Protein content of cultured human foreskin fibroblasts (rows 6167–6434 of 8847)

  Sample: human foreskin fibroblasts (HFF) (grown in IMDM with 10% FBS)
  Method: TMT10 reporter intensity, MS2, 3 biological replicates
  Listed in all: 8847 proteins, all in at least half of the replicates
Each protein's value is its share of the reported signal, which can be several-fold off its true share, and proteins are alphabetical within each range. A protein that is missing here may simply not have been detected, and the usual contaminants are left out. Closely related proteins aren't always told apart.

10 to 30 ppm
Gene name	Protein id	Name
ABHD6	Q9BV23	Monoacylglycerol lipase ABHD6
ABL2	P42684	Tyrosine-protein kinase ABL2
ACOX2	Q99424	Peroxisomal acyl-coenzyme A oxidase 2
ACOX3	O15254	Peroxisomal acyl-coenzyme A oxidase 3
ADAMTS12	P58397	A disintegrin and metalloproteinase with thrombospondin motifs 12
ALG3	Q92685	Dol-P-Man:Man(5)GlcNAc(2)-PP-Dol alpha-1,3-mannosyltransferase
ANKRD11	Q6UB99	Ankyrin repeat domain-containing protein 11
ARB2A	Q8WUF8	Cotranscriptional regulator ARB2A
ARHGAP26	Q9UNA1	Rho GTPase-activating protein 26
ARHGAP28	Q9P2N2	Rho GTPase-activating protein 28
ARL14EP	Q8N8R7	ARL14 effector protein
ASB1	Q9Y576	Ankyrin repeat and SOCS box protein 1
ASPM	Q8IZT6	Abnormal spindle-like microcephaly-associated protein
ATG5	Q9H1Y0	Autophagy protein 5
ATG9A	Q7Z3C6	Autophagy-related protein 9A
ATP5ME	P56385	ATP synthase F(0) complex subunit e, mitochondrial
AZGP1	P25311	Zinc-alpha-2-glycoprotein
BLTP2	Q14667	Bridge-like lipid transfer protein family member 2
BNC2	Q6ZN30	Zinc finger protein basonuclin-2
C1orf174	Q8IYL3	UPF0688 protein C1orf174
CA14	Q9ULX7	Carbonic anhydrase 14
CCNT2	O60583	Cyclin-T2
CCNYL1	Q8N7R7	Cyclin-Y-like protein 1
CDAN1	Q8IWY9	Codanin-1
CDC25C	P30307	M-phase inducer phosphatase 3
CDCA5	Q96FF9	Sororin
CDH6	P55285	Cadherin-6
CDK18	Q07002	Cyclin-dependent kinase 18
CDR2	Q01850	Cerebellar degeneration-related protein 2
CELF2	O95319	CUGBP Elav-like family member 2
CHD6	Q8TD26	Chromodomain-helicase-DNA-binding protein 6
CLN5	O75503	Bis(monoacylglycero)phosphate synthase CLN5
CNST	Q6PJW8	Consortin
CNTN1	Q12860	Contactin-1
COL16A1	Q07092	Collagen alpha-1(XVI) chain
CPZ	Q66K79	Carboxypeptidase Z
CRTC2	Q53ET0	CREB-regulated transcription coactivator 2
CSNK1D	P48730	Casein kinase I isoform delta
CUSTOS	Q96C57	Protein CUSTOS
DCN	P07585	Decorin
DCUN1D3	Q8IWE4	DCN1-like protein 3
DDR1	Q08345	Epithelial discoidin domain-containing receptor 1
DDX59	Q5T1V6	Probable ATP-dependent RNA helicase DDX59
DERL1	Q9BUN8	Derlin-1
DERPC	P0CG12	Decreased expression in renal and prostate cancer protein
DGKE	P52429	Diacylglycerol kinase epsilon
DHX40	Q8IX18	Probable ATP-dependent RNA helicase DHX40
DIPK2A	Q8NDZ4	Divergent protein kinase domain 2A
DLC1	Q96QB1	Rho GTPase-activating protein 7
DOK1	Q99704	Docking protein 1
DPY19L4	Q7Z388	Probable C-mannosyltransferase DPY19L4
DROSHA	Q9NRR4	Ribonuclease 3
EBP	Q15125	3-beta-hydroxysteroid-Delta(8),Delta(7)-isomerase
EEF1AKMT2	Q5JPI9	EEF1A lysine methyltransferase 2
EFHD1	Q9BUP0	EF-hand domain-containing protein D1
ENTPD4	Q9Y227	Ectonucleoside triphosphate diphosphohydrolase 4
EPS8L1	Q8TE68	Epidermal growth factor receptor kinase substrate 8-like protein 1
ERVK-5/ERVK-8/ERVK-6/…	Q9HDB9	Endogenous retrovirus group K member 5 Gag polyprotein
ERVK3-1	Q96A10	Endogenous retrovirus group K3 member 1
EVI5L	Q96CN4	EVI5-like protein
EYA3	Q99504	Protein phosphatase EYA3
FASTKD1	Q53R41	FAST kinase domain-containing protein 1, mitochondrial
FBXL12	Q9NXK8	F-box/LRR-repeat protein 12
FBXL18	Q96ME1	F-box/LRR-repeat protein 18
FBXL20	Q96IG2	F-box/LRR-repeat protein 20
FBXO21	O94952	F-box only protein 21
FBXO9	Q9UK97	F-box only protein 9
FCSK	Q8N0W3	L-fucose kinase
FHIP1B	Q8N612	FHF complex subunit HOOK-interacting protein 1B
FHIP2B	Q86V87	FHF complex subunit HOOK-interacting protein 2B
FIGN	Q5HY92	Fidgetin
FLRT2	O43155	Leucine-rich repeat transmembrane protein FLRT2
FOXO1	Q12778	Forkhead box protein O1
GARRE1	O15063	Granule associated Rac and RHOG effector protein 1
GEMIN6	Q8WXD5	Gem-associated protein 6
GEMIN8	Q9NWZ8	Gem-associated protein 8
GEN1	Q17RS7	Flap endonuclease GEN homolog 1
GGPS1	O95749	Geranylgeranyl pyrophosphate synthase
GLRX5	Q86SX6	Glutaredoxin-related protein 5, mitochondrial
GLT8D2	Q9H1C3	Glycosyltransferase 8 domain-containing protein 2
GNB4	Q9HAV0	Guanine nucleotide-binding protein subunit beta-4
GNPTG	Q9UJJ9	N-acetylglucosamine-1-phosphotransferase subunit gamma
GON4L	Q3T8J9	GON-4-like protein
GPN2	Q9H9Y4	GPN-loop GTPase 2
GRHL1	Q9NZI5	Grainyhead-like protein 1 homolog
GXYLT1	Q4G148	Glucoside xylosyltransferase 1
H7C417	H7C417	CRAL-TRIO domain-containing protein
HDAC4	P56524	Histone deacetylase 4
HDGFL3	Q9Y3E1	Hepatoma-derived growth factor-related protein 3
HGSNAT	Q68CP4	Heparan-alpha-glucosaminide N-acetyltransferase
HINT3	Q9NQE9	Adenosine 5'-monophosphoramidase HINT3
HS2ST1	Q7LGA3	Heparan sulfate 2-O-sulfotransferase 1
HTRA2	O43464	Serine protease HTRA2, mitochondrial
IFFO2	Q5TF58	Intermediate filament family orphan 2
IFT57	Q9NWB7	Intraflagellar transport protein 57 homolog
IGFBPL1	Q8WX77	Insulin-like growth factor-binding protein-like 1
INO80	Q9ULG1	Chromatin-remodeling ATPase INO80
ITGA1	P56199	Integrin alpha-1
JPH1	Q9HDC5	Junctophilin-1
KALRN	O60229	Kalirin
KATNA1	O75449	Katanin p60 ATPase-containing subunit A1
KCNQ5	Q9NR82	Potassium voltage-gated channel subfamily KQT member 5
KLHL7	Q8IXQ5	Kelch-like protein 7
KRIT1	O00522	Krev interaction trapped protein 1
LDB1	Q86U70	LIM domain-binding protein 1
LENG1	Q96BZ8	Leukocyte receptor cluster member 1
LPIN1	Q14693	Phosphatidate phosphatase LPIN1
LRG1	P02750	Leucine-rich alpha-2-glycoprotein
LRP10	Q7Z4F1	Low-density lipoprotein receptor-related protein 10
LRRC1	Q9BTT6	Leucine-rich repeat-containing protein 1
LXN	Q9BS40	Latexin
LYRM4	Q9HD34	LYR motif-containing protein 4
LZTS1	Q9Y250	Leucine zipper putative tumor suppressor 1
MAFF	Q9ULX9	Transcription factor MafF
MAML1	Q92585	Mastermind-like protein 1
MAOA	P21397	Amine oxidase [flavin-containing] A
MAOB	P27338	Amine oxidase [flavin-containing] B
MAP2K6	P52564	Dual specificity mitogen-activated protein kinase kinase 6
MARCHF7	Q9H992	E3 ubiquitin-protein ligase MARCHF7
MBTPS2	O43462	Membrane-bound transcription factor site-2 protease
MED20	Q9H944	Mediator of RNA polymerase II transcription subunit 20
MED22	Q15528	Mediator of RNA polymerase II transcription subunit 22
METTL25	Q8N6Q8	Probable methyltransferase-like protein 25
MFSD10	Q14728	Major facilitator superfamily domain-containing protein 10
MGARP	Q8TDB4	Protein MGARP
MIEF1	Q9NQG6	Mitochondrial dynamics protein MIEF1
MIER3	Q7Z3K6	Mesoderm induction early response protein 3
MMADHC	Q9H3L0	Cobalamin trafficking protein CblD
MND1	Q9BWT6	Meiotic nuclear division protein 1 homolog
MRPL34	Q9BQ48	Large ribosomal subunit protein bL34m
MTF2	Q9Y483	Metal-response element-binding transcription factor 2
MUL1	Q969V5	Mitochondrial ubiquitin ligase activator of NFKB 1
MYL3	P08590	Myosin light chain 3
N4BP3	O15049	NEDD4-binding protein 3
NACAD	O15069	NAC-alpha domain-containing protein 1
NAF1	Q96HR8	H/ACA ribonucleoprotein complex non-core subunit NAF1
NANP	Q8TBE9	N-acylneuraminate-9-phosphatase
NDUFAF1	Q9Y375	Complex I intermediate-associated protein 30, mitochondrial
NDUFB1	O75438	NADH dehydrogenase [ubiquinone] 1 beta subcomplex subunit 1
NEB	P20929	Nebulin
NEK1	Q96PY6	Serine/threonine-protein kinase Nek1
NEK3	P51956	Serine/threonine-protein kinase Nek3
NFKBIB	Q15653	NF-kappa-B inhibitor beta
NOCT	Q9UK39	Nocturnin
NRF1	Q16656	Nuclear respiratory factor 1
OARD1	Q9Y530	ADP-ribose glycohydrolase OARD1
OXTR	P30559	Oxytocin receptor
PALD1	Q9ULE6	Paladin
PAN2	Q504Q3	PAN2-PAN3 deadenylation complex catalytic subunit PAN2
PANK2	Q9BZ23	Pantothenate kinase 2, mitochondrial
PAPPA2	Q9BXP8	Pappalysin-2
PARD6B	Q9BYG5	Partitioning defective 6 homolog beta
PARP12	Q9H0J9	Protein mono-ADP-ribosyltransferase PARP12
PARP2	Q9UGN5	Poly [ADP-ribose] polymerase 2
PARS2	Q7L3T8	Probable proline--tRNA ligase, mitochondrial
PCDHGB5	Q9Y5G0	Protocadherin gamma-B5
PDXP	Q96GD0	Chronophin
PIK3CB	P42338	Phosphatidylinositol 4,5-bisphosphate 3-kinase catalytic subunit beta isoform
PIPOX	Q9P0Z9	Peroxisomal sarcosine oxidase
PITPNC1	Q9UKF7	Cytoplasmic phosphatidylinositol transfer protein 1
PLEK2	Q9NYT0	Pleckstrin-2
PMF1	Q6P1K2	Polyamine-modulated factor 1
PNPLA8	Q9NP80	Calcium-independent phospholipase A2-gamma
POLE4	Q9NR33	DNA polymerase epsilon subunit 4
POT1	Q9NUX5	Protection of telomeres protein 1
PPP1R14B	Q96C90	Protein phosphatase 1 regulatory subunit 14B
PPP1R3D	O95685	Protein phosphatase 1 regulatory subunit 3D
PRELID1	Q9Y255	PRELI domain-containing protein 1, mitochondrial
PRKCE	Q02156	Protein kinase C epsilon type
PRKRIP1	Q9H875	PRKR-interacting protein 1
PRMT6	Q96LA8	Protein arginine N-methyltransferase 6
PROSER2	Q86WR7	Proline and serine-rich protein 2
PRSS8	Q16651	Prostasin
PSD3	Q9NYI0	PH and SEC7 domain-containing protein 3
PTDSS2	Q9BVG9	Phosphatidylserine synthase 2
PTGR3	Q8N4Q0	Prostaglandin reductase 3
PTPMT1	Q8WUK0	Phosphatidylglycerophosphatase and protein-tyrosine phosphatase 1
QPCTL	Q9NXS2	Glutaminyl-peptide cyclotransferase-like protein
RABEPK	Q7Z6M1	Rab9 effector protein with kelch motifs
RAD54B	Q9Y620	DNA repair and recombination protein RAD54B
RASSF1	Q9NS23	Ras association domain-containing protein 1
RBM41	Q96IZ5	RNA-binding protein 41
RC3H1	Q5TC82	Roquin-1
RENBP	P51606	N-acylglucosamine 2-epimerase
RHOBTB3	O94955	Rho-related BTB domain-containing protein 3
RMI2	Q96E14	RecQ-mediated genome instability protein 2
RMND5B	Q96G75	E3 ubiquitin-protein transferase RMND5B
RNF146	Q9NTX7	E3 ubiquitin-protein ligase RNF146
RPAIN	Q86UA6	RPA-interacting protein
RPL22L1	Q6P5R6	Ribosomal protein eL22-like
RPS6KB1	P23443	Ribosomal protein S6 kinase beta-1
RRN3	Q9NYV6	RNA polymerase I-specific transcription initiation factor RRN3
RXRA	P19793	Retinoic acid receptor RXR-alpha
SCARA3	Q6AZY7	Scavenger receptor class A member 3
SCG3	Q8WXD2	Secretogranin-3
SCRN3	Q0VDG4	Secernin-3
SECISBP2	Q96T21	Selenocysteine insertion sequence-binding protein 2
SELENOI	Q9C0D9	Ethanolaminephosphotransferase 1
SEMA4D	Q92854	Semaphorin-4D
SENP1	Q9P0U3	Sentrin-specific protease 1
SGCB	Q16585	Beta-sarcoglycan
SGK3	Q96BR1	Serine/threonine-protein kinase Sgk3
SINHCAF	Q9NP50	SIN3-HDAC complex-associated factor
SKI	P12755	Ski oncogene
SLC25A15	Q9Y619	Mitochondrial ornithine transporter 1
SLC27A1	Q6PCB7	Long-chain fatty acid transport protein 1
SLC7A2	P52569	Cationic amino acid transporter 2
SNX13	Q9Y5W8	Sorting nexin-13
SOX11	P35716	Transcription factor SOX-11
SOX13	Q9UN79	Transcription factor SOX-13
SP3	Q02447	Transcription factor Sp3
SPCS1	Q9Y6A9	Signal peptidase complex subunit 1
SRCAP	Q6ZRS2	Helicase SRCAP
SRXN1	Q9BYN0	Sulfiredoxin-1
SS18	Q15532	Protein SSXT
ST7	Q9NRC1	Suppressor of tumorigenicity 7 protein
STK11	Q15831	Serine/threonine-protein kinase STK11
STX10	O60499	Syntaxin-10
SUPT20H	Q8NEM7	Transcription factor SPT20 homolog
SURF2	Q15527	Surfeit locus protein 2
SYNGR2	O43760	Synaptogyrin-2
SYT1	P21579	Synaptotagmin-1
TAP2	Q03519	Antigen peptide transporter 2
TBC1D22A	Q8WUA7	TBC1 domain family member 22A
TBC1D7	Q9P0N9	TBC1 domain family member 7
TFAP2C	Q92754	Transcription factor AP-2 gamma
THAP12	O43422	52 kDa repressor of the inhibitor of the protein kinase
THBS3	P49746	Thrombospondin-3
THBS4	P35443	Thrombospondin-4
TIMM17B	O60830	Mitochondrial import inner membrane translocase subunit Tim17-B
TIMM8A	O60220	Mitochondrial import inner membrane translocase subunit Tim8 A
TINAGL1	Q9GZM7	Tubulointerstitial nephritis antigen-like
TMEFF1	Q8IYR6	Tomoregulin-1
TMEM115	Q12893	Transmembrane protein 115
TMEM230	Q96A57	Transmembrane protein 230
TMEM47	Q9BQJ4	Transmembrane protein 47
TMEM9B	Q9NQ34	Transmembrane protein 9B
TNFAIP8	O95379	Tumor necrosis factor alpha-induced protein 8
TNIP1	Q15025	TNFAIP3-interacting protein 1
TOMM6	Q96B49	Mitochondrial import receptor subunit TOM6 homolog
TRAPPC1	Q9Y5R8	Trafficking protein particle complex subunit 1
TRAPPC14	Q8WVR3	Trafficking protein particle complex subunit 14
TRERF1	Q96PN7	Transcriptional-regulating factor 1
TRIM44	Q96DX7	Tripartite motif-containing protein 44
TTC13	Q8NBP0	Tetratricopeptide repeat protein 13
TTC31	Q49AM3	Tetratricopeptide repeat protein 31
TTI2	Q6NXR4	TELO2-interacting protein 2
TUBGCP5	Q96RT8	Gamma-tubulin complex component 5
TUT1	Q9H6E5	Speckle targeted PIP5K1A-regulated poly(A) polymerase
TYW5	A2RUC4	tRNA wybutosine-synthesizing protein 5
UPRT	Q96BW1	Uracil phosphoribosyltransferase homolog
URGCP	Q8TCY9	Up-regulator of cell proliferation
USP40	Q9NVE5	Ubiquitin carboxyl-terminal hydrolase 40
VANGL2	Q9ULK5	Vang-like protein 2
VARS2	Q5ST30	Valine--tRNA ligase, mitochondrial
VWF	P04275	von Willebrand factor
WDR76	Q9H967	WD repeat-containing protein 76
WEE1	P30291	Wee1-like protein kinase
YPEL5	P62699	Protein yippee-like 5
ZBED1	O96006	E3 SUMO-protein ligase ZBED1
ZBTB38	Q8NAP3	Zinc finger and BTB domain-containing protein 38
ZFAND3	Q9H8U3	AN1-type zinc finger protein 3
ZFYVE19	Q96K21	Abscission/NoCut checkpoint regulator
ZHX3	Q9H4I2	Zinc fingers and homeoboxes protein 3
ZNF292	O60281	Zinc finger protein 292
ZNF346	Q9UL40	Zinc finger protein 346
ZNF865	P0CJ78	Zinc finger protein 865
ZWINT	O95229	Outer kinetochore KNL1 complex subunit ZWINT